LOC100788172 (indole-3-glycerol-phosphate synthase), Glycine max

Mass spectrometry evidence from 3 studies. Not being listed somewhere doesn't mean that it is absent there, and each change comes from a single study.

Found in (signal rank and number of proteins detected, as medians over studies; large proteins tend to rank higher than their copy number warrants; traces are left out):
- leaf | #1300 of 7200 (1 study)
- miso (microbial community with Glycine max) | #620 of 1200 (1 study)
- radicle | #1500 of 3100 (1 study)